ATP synthase peripheral stalk subunit d, mitochondrial (ATP5PD), Homo sapiens (entries 1 to 241 of 1207)

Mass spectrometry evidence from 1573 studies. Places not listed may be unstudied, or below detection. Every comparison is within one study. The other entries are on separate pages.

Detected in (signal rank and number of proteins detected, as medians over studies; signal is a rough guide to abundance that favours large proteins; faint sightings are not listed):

* interventricular septum [rank 38 of 5400 (1 study)]
* DKFZ-BT66 cells [rank 42 of 5700 (1 study)]
* occipital artery [rank 46 of 4200 (1 study)]
* bile duct [rank 49 of 4600 (1 study)]
* motor cortex [rank 60 of 3000 (1 study)]
* heart left ventricle [rank 62 of 3100 (5 studies, 48 to 160)]
* right atrial appendage [rank 71 of 3900 (1 study)]
* leukemic stem/progenitor cells [rank 120 of 7800 (1 study)]
* left ventricle [rank 97 of 5000 (5 studies, 61 to 100)]
* temporal artery [rank 90 of 4200 (1 study)]
* mobilized peripheral blood CD34+ cells [rank 130 of 8300 (1 study)]
* myocardium [rank 76 of 2800 (1 study)]
* jejunal enterocytes [rank 120 of 6200 (1 study)]
* iPSC-derived dopaminergic neurons [rank 150 of 8800 (1 study)]
* induced hepatocytes [rank 130 of 5900 (1 study)]
* cardiac organoids [rank 120 of 5200 (2 studies, 87 to 160)]
* HMy2.C1R cells [rank 150 of 7700 (1 study)]
* sensorimotor cortex [rank 100 of 3200 (1 study)]
* KMS-34 cells [rank 120 of 4700 (1 study)]
* hepatocyte-like cells [rank 100 of 3300 (1 study)]
* prefrontal cortex [rank 130 of 5000 (2 studies, 110 to 150)]
* right ventricle myocardium [rank 96 of 2600 (1 study)]
* left atrium [rank 150 of 5300 (1 study)]
* RH36 cells [rank 140 of 4300 (1 study)]
* HGEK-16 gingival keratinocytes (Homo sapiens with Aggregatibacter actinomycetemcomitans) [rank 120 of 3300 (1 study)]
* retinal pigment epithelium [rank 180 of 7100 (1 study)]
* middle temporal gyrus [rank 120 of 3200 (1 study)]
* proximal tubular epithelial cells [rank 170 of 6400 (1 study)]
* astrocytes (Homo sapiens with Severe acute respiratory syndrome coronavirus 2) [rank 160 of 5600 (1 study)]
* RPMI-8226 cells [rank 160 of 4900 (3 studies, 160 to 280)]
* HGEK-16 gingival keratinocytes (Homo sapiens with Aggregatibacter aphrophilus) [rank 130 of 3300 (1 study)]
* right atrium [rank 170 of 5200 (2 studies, 140 to 210)]
* hepatic progenitor cells [rank 140 of 3400 (1 study)]
* colon goblet cells [rank 200 of 6800 (1 study)]
* temporal cortex [rank 170 of 4800 (2 studies, 150 to 190)]
* cardiac microtissue [rank 140 of 3300 (1 study)]
* HEK293 Flp-In cells [rank 230 of 8400 (1 study)]
* diffuse intrinsic pontine glioma cells [rank 130 of 2600 (1 study)]
* T-ALL cells [rank 220 of 7500 (1 study)]
* HGEK-16 gingival keratinocytes (Homo sapiens with Aggregatibacter aphrophilus with Aggregatibacter actinomycetemcomitans) [rank 150 of 3300 (1 study)]
* transplanted colon organoids [rank 180 of 4700 (1 study)]
* KCNR cells [rank 240 of 8700 (1 study)]
* skin-derived mast cells [rank 170 of 4100 (1 study)]
* hippocampus [rank 170 of 4100 (3 studies, 110 to 220)]
* tonsil [rank 180 of 5000 (1 study)]
* melanoma [rank 220 of 7300 (3 studies, 180 to 4300)]
* NCI-H660 cells [rank 260 of 9500 (1 study)]
* HGEK-16 gingival keratinocytes [rank 150 of 3100 (1 study)]
* intestinal organoid monolayers (Homo sapiens with microbial community) [rank 220 of 6300 (1 study)]
* heart [rank 140 of 2400 (6 studies, 56 to 150)]
* BeWo b30 cells [rank 180 of 4000 (1 study)]
* pericytes (Homo sapiens with Severe acute respiratory syndrome coronavirus 2) [rank 230 of 6500 (1 study)]
* jejunal mucosa [rank 230 of 6400 (1 study)]
* SK-MEL-239 cells [rank 190 of 4700 (1 study)]
* soleus muscle [rank 190 of 4700 (2 studies, 190 to 200)]
* colon cancer cells [rank 220 of 6100 (1 study)]
* AMO-1 cells [rank 180 of 3900 (2 studies, 91 to 270)]
* alveolar type 2 epithelial cells [rank 150 of 2600 (1 study)]
* Mast97 cells [rank 280 of 8700 (1 study)]
* MAST109 cells [rank 280 of 8700 (1 study)]
* left ventricle myocardium [rank 160 of 2700 (3 studies, 19 to 700)]
* placental villi (Homo sapiens with Zika virus) [rank 170 of 3200 (1 study)]
* HepaRG cells [rank 140 of 2200 (3 studies, 140 to 250)]
* amniotic fluid cells [rank 160 of 2700 (1 study)]
* placental villi [rank 180 of 3200 (1 study)]
* skeletal muscle fibers [rank 150 of 2200 (7 studies, 57 to 350)]
* BT12 cells [rank 150 of 2400 (1 study)]
* astrocytes (Homo sapiens with Human immunodeficiency virus 1 with Severe acute respiratory syndrome coronavirus 2) [rank 240 of 5600 (1 study)]
* hCMEC/D3 cells [rank 240 of 5500 (2 studies, 220 to 260)]
* SK-OV-3 cells [rank 190 of 3400 (6 studies, 26 to 920)]
* pericytes (Homo sapiens with Human immunodeficiency virus 1 with Severe acute respiratory syndrome coronavirus 2) [rank 270 of 6500 (1 study)]
* articular chondrocytes [rank 290 of 7200 (1 study)]
* RD cells [rank 300 of 7700 (2 studies, 300 to 310)]
* kidney tubulointerstitium [rank 280 of 6800 (1 study)]
* cerebellum [rank 210 of 3700 (5 studies, 76 to 470)]
* iPSC-derived cardiomyocytes [rank 240 of 4600 (8 studies, middle half 150 to 430)]
* ERα-CALUX cells [rank 250 of 4700 (1 study)]
* substantia nigra [rank 210 of 3200 (4 studies, 160 to 450)]
* skeletal muscle [rank 170 of 2100 (17 studies, middle half 150 to 220)]
* air-liquid interface bronchial epithelial cultures (Homo sapiens with Rhinovirus C) [rank 160 of 1900 (1 study)]
* cerebral cortex [rank 270 of 5500 (5 studies, 170 to 1600)]
* BT40 cells [rank 250 of 4600 (1 study)]
* cholangiocytes [rank 320 of 7500 (1 study)]
* peripheral blood leukemia cells [rank 280 of 5600 (3 studies, 190 to 380)]
* cortical organoids [rank 260 of 4800 (5 studies, 200 to 1300)]
* iPSC-derived cardiac cells [rank 320 of 6800 (1 study)]
* TT cells [rank 350 of 8100 (1 study)]
* iPSC-derived retinal pigment epithelium [rank 340 of 7600 (1 study)]
* HEL cells [rank 290 of 5500 (1 study)]
* retina [rank 250 of 4100 (2 studies, 210 to 290)]
* kidney tubules [rank 280 of 5000 (1 study)]
* germinal vesicle oocytes [rank 310 of 6000 (1 study)]
* CD4+CCR6+ T cells [rank 280 of 5000 (1 study)]
* 2-cell embryo [rank 320 of 6100 (1 study)]
* cerebellar cortex [rank 160 of 1500 (1 study)]
* left atrial appendage [rank 190 of 2200 (1 study)]
* primary hepatocytes [rank 280 of 4900 (3 studies, 250 to 510)]
* duodenum [rank 150 of 1300 (2 studies, 120 to 180)]
* Huh7 cells (Homo sapiens with MERS coronavirus) [rank 340 of 6900 (1 study)]
* occipital cortex [rank 260 of 3800 (1 study)]
* VCaP cells [rank 330 of 6300 (2 studies, 220 to 440)]
* craniopharyngioma [rank 250 of 3600 (1 study)]
* kidney cortex [rank 290 of 4600 (2 studies, 140 to 430)]
* synovial fibroblasts [rank 270 of 4100 (2 studies, 260 to 280)]
* brain [rank 290 of 4700 (5 studies, 210 to 440)]
* iPSC-derived macrophages [rank 290 of 4500 (4 studies, 32 to 1200)]
* N/TERT-1 keratinocytes [rank 360 of 6900 (1 study)]
* MV4-11 cells [rank 340 of 6300 (6 studies, 240 to 590)]
* HSMM-C3 cells [rank 280 of 4100 (1 study)]
* A431 cells [rank 340 of 6200 (4 studies, 130 to 850)]
* VL-17A cells [rank 340 of 6100 (1 study)]
* mature monocyte-derived dendritic cells (Homo sapiens with human herpesvirus 1) [rank 270 of 3800 (1 study)]
* neural retina [rank 120 of 810 (1 study)]
* Huh7 cells [rank 370 of 7200 (11 studies, middle half 220 to 580)]
* OVSAHO cells [rank 310 of 5000 (1 study)]
* temporal lobe [rank 270 of 3800 (1 study)]
* monocyte-derived mature dendritic cells (Homo sapiens with Human alphaherpesvirus 1) [rank 280 of 3900 (1 study)]
* parietal cortex [rank 280 of 3700 (1 study)]
* fibroblastic foci [rank 240 of 2700 (1 study)]
* neural stem cells [rank 420 of 8400 (2 studies, 330 to 510)]
* NCI-H292 cells [rank 210 of 2000 (1 study)]
* microglia [rank 390 of 7200 (1 study)]
* B-ALL cells [rank 200 of 1800 (1 study)]
* valve interstitial cells [rank 410 of 7600 (1 study)]
* monocyte-derived mature dendritic cells (Homo sapiens with Human alphaherpesvirus 2) [rank 290 of 3900 (1 study)]
* Calu-3 cells [rank 400 of 7400 (2 studies, 270 to 540)]
* fibroblasts (Homo sapiens with human cytomegalovirus) [rank 380 of 6600 (1 study)]
* hippocampal graft (Homo sapiens with Mus musculus) [rank 410 of 7600 (1 study)]
* endothelial colony forming cells [rank 430 of 8300 (1 study)]
* amygdala [rank 200 of 1700 (1 study)]
* ME-1 cells [rank 360 of 5800 (1 study)]
* intrahepatic cholangiocarcinoma cell lines [rank 250 of 2700 (1 study)]
* 143B cells [rank 320 of 4500 (1 study)]
* skin tumor [rank 400 of 6500 (1 study)]
* head and neck squamous cell carcinoma tumor [rank 470 of 9200 (1 study)]
* QBI-293 cells [rank 410 of 7000 (1 study)]
* ML-2 cells [rank 380 of 5800 (1 study)]
* cortical neurons [rank 230 of 2200 (1 study)]
* SIG-M5 cells [rank 380 of 5800 (1 study)]
* mature monocyte-derived dendritic cells (Homo sapiens with human herpesvirus 2) [rank 310 of 3800 (1 study)]
* iPSC-derived midbrain dopaminergic neurons [rank 410 of 6800 (2 studies, 140 to 690)]
* LP-1 cells [rank 460 of 8100 (1 study)]
* iPSC-derived microglia [rank 350 of 4800 (4 studies, 170 to 1200)]
* bone marrow mesenchymal stromal cells [rank 350 of 4800 (2 studies, 350 to 360)]
* EBC-1 cells [rank 360 of 5000 (2 studies, 190 to 530)]
* frontal cortex [rank 300 of 3500 (6 studies, 160 to 2300)]
* dorsolateral prefrontal cortex [rank 270 of 2800 (1 study)]
* brain organoids (Homo sapiens with Oropouche virus) [rank 370 of 5200 (1 study)]
* adipocytes [rank 310 of 3700 (2 studies, 180 to 450)]
* 22Rv1 cells [rank 370 of 5100 (9 studies, middle half 310 to 440)]
* OV231 cells [rank 440 of 7200 (1 study)]
* SK-MEL-2 cells [rank 420 of 6600 (1 study)]
* skull [rank 370 of 5100 (1 study)]
* gastric cancer cell lines [rank 450 of 7500 (1 study)]
* MEG-01 cells [rank 450 of 7300 (2 studies, 260 to 640)]
* OMM2.5 cells [rank 300 of 3400 (1 study)]
* hepatocyte spheroids [rank 300 of 3200 (3 studies, 190 to 300)]
* colon mucosa [rank 320 of 3700 (4 studies, 230 to 590)]
* ChiPS4 cells [rank 330 of 3900 (1 study)]
* induced neurons [rank 410 of 5900 (5 studies, 220 to 2200)]
* small intestine epithelium [rank 160 of 890 (1 study)]
* OVCAR-3 cells [rank 460 of 7300 (3 studies, 310 to 700)]
* Panc 10.05 cells [rank 400 of 5500 (1 study)]
* peripheral blood AML blasts [rank 400 of 5500 (1 study)]
* SD-1 cells [rank 410 of 5700 (1 study)]
* CuFi-5 cells [rank 330 of 3700 (1 study)]
* anterior lens capsule [rank 400 of 5500 (1 study)]
* T47D cells [rank 350 of 4300 (8 studies, middle half 210 to 820)]
* Merkel cell carcinoma xenograft tumor (Homo sapiens with Mus musculus) [rank 560 of 11000 (1 study)]
* HEK293A cells [rank 360 of 4400 (1 study)]
* iPSC-derived neural cells [rank 500 of 8300 (1 study)]
* RC-K8 cells [rank 480 of 7800 (1 study)]
* OCI-AML5 cells [rank 420 of 5900 (1 study)]
* adipose tissue mast cells [rank 300 of 3000 (1 study)]
* differentiated neural progenitor cells [rank 420 of 5900 (1 study)]
* A2780 cells [rank 430 of 6100 (4 studies, 82 to 520)]
* OSU-CLL cells [rank 160 of 840 (1 study)]
* cultured adipocytes [rank 430 of 6000 (1 study)]
* jejunal enteroids [rank 450 of 6700 (1 study)]
* aortic endothelial cells [rank 430 of 6100 (2 studies, 380 to 490)]
* Calu-3 cells (Homo sapiens with Severe acute respiratory syndrome coronavirus 2) [rank 480 of 7400 (4 studies, 86 to 1000)]
* ascending colon [rank 260 of 2300 (1 study)]
* OCI-AML3 cells [rank 370 of 4300 (3 studies, 240 to 490)]
* lung endothelial cells [rank 520 of 8500 (1 study)]
* granulosa cells [rank 360 of 4000 (4 studies, 280 to 560)]
* Ewing sarcoma xenograft tumors (Homo sapiens with Mus musculus) [rank 420 of 5600 (1 study)]
* stem cell-derived islets [rank 390 of 4700 (1 study)]
* mammary xenograft tumor (Homo sapiens with Mus musculus) [rank 510 of 8100 (1 study)]
* mature monocyte-derived dendritic cells [rank 350 of 3800 (1 study)]
* renal proximal tubular epithelial cells [rank 500 of 7500 (1 study)]
* monocyte-derived mature dendritic cells [rank 360 of 3900 (1 study)]
* muscle-tendon tissue [rank 310 of 3000 (1 study)]
* astrocytes [rank 360 of 4000 (3 studies, 300 to 800)]
* brown adipocytes [rank 320 of 3100 (1 study)]
* hepatocytes [rank 340 of 3500 (7 studies, 130 to 420)]
* SUM159PT cells [rank 430 of 5500 (5 studies, 120 to 1200)]
* U-87 MG cells [rank 500 of 7400 (3 studies, 420 to 1200)]
* kidney endothelial cells [rank 540 of 8500 (1 study)]
* NUGC-4 cells [rank 280 of 2300 (1 study)]
* nasal epithelium ALI culture (Homo sapiens with Severe acute respiratory syndrome coronavirus 2) [rank 380 of 4300 (1 study)]
* Huh7 xenograft tumor (Homo sapiens with Mus musculus) [rank 390 of 4400 (1 study)]
* HepG2 cells [rank 440 of 5700 (22 studies, middle half 290 to 930)]
* sperm [rank 300 of 2600 (9 studies, middle half 150 to 640)]
* Huh7 cells (Homo sapiens with Severe acute respiratory syndrome coronavirus 2) [rank 450 of 5900 (2 studies, 380 to 520)]
* SF188 cells [rank 310 of 2800 (1 study)]
* peripheral blood leukocytes [rank 380 of 4100 (1 study)]
* SK-BR-3 cells [rank 450 of 5600 (3 studies, 230 to 1200)]
* H1944 cells [rank 310 of 2700 (1 study)]
* liver endothelial cells [rank 550 of 8400 (1 study)]
* MCF7 and T47D cells [rank 520 of 7400 (1 study)]
* type 1 skeletal muscle fibers [rank 260 of 1900 (1 study)]
* brain endothelial cells [rank 560 of 8500 (1 study)]
* chronic lymphocytic leukemia cells [rank 370 of 3800 (3 studies, 340 to 720)]
* myospheres [rank 300 of 2500 (1 study)]
* glioblastoma tumor [rank 340 of 3100 (1 study)]
* nasal epithelium ALI culture [rank 400 of 4300 (1 study)]
* low-grade serous ovarian carcinoma cell lines [rank 450 of 5500 (1 study)]
* 293T cells (Homo sapiens with Severe acute respiratory syndrome coronavirus 2) [rank 530 of 7600 (1 study)]
* iPSC-derived astrocytes (Homo sapiens with JC polyomavirus) [rank 530 of 7600 (1 study)]
* GSC456 glioblastoma stem cells [rank 510 of 7000 (1 study)]
* premotor cortex [rank 370 of 3700 (1 study)]
* SKOV3-IP1 cells [rank 490 of 6300 (1 study)]
* liver [rank 420 of 4700 (21 studies, middle half 340 to 570)]
* T2 cells [rank 420 of 4700 (1 study)]
* cancer-associated fibroblasts [rank 510 of 6700 (2 studies, 490 to 520)]
* cardiac endothelial cells [rank 570 of 8400 (1 study)]
* thyroid gland [rank 390 of 4000 (3 studies, 310 to 510)]
* Kasumi-1 cells [rank 450 of 5200 (2 studies, 360 to 540)]
* HT-29 cells [rank 530 of 7100 (6 studies, 450 to 1200)]
* Huh7 cells (Homo sapiens with SARS coronavirus) [rank 500 of 6500 (1 study)]
* MM.1S cells [rank 470 of 5600 (8 studies, middle half 360 to 700)]
* T-REx-293 cells [rank 530 of 7100 (2 studies, 510 to 540)]
* JHOC-5 cells [rank 520 of 6900 (2 studies, 390 to 660)]
* prostate tumor orthograft (Homo sapiens with Mus musculus) [rank 340 of 3000 (1 study)]
* renal proximal tubular epithelial cells (Homo sapiens with BK polyomavirus) [rank 550 of 7500 (1 study)]
* T cells [rank 370 of 3300 (6 studies, 190 to 1000)]
* GP2d cells [rank 500 of 6200 (1 study)]
* CD34+ bone marrow cells [rank 410 of 4100 (1 study)]
* LNCaP cells [rank 450 of 5000 (8 studies, middle half 370 to 560)]
* HEK293T cells (Homo sapiens with Severe acute respiratory syndrome coronavirus 2) [rank 460 of 5200 (1 study)]
* A549 cells [rank 500 of 6200 (31 studies, middle half 360 to 730)]